**TG O-17:0_18:0_18:1**

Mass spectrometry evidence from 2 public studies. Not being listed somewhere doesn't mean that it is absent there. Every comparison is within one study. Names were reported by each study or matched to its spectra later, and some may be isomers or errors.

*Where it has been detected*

- whole body (Haemonchus contortus) [1 study]
- blood plasma (Rattus norvegicus) [1 study]

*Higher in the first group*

- after meal vs before meal, control low-fat diet [blood plasma of rats fed a low-fat control diet]: 2.4× (n=10)

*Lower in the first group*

- high-fat diet vs low-fat control diet, after meal [blood plasma of rats fed a high-fat diet vs blood plasma of rats fed a low-fat control diet]: 5.9× (n=10)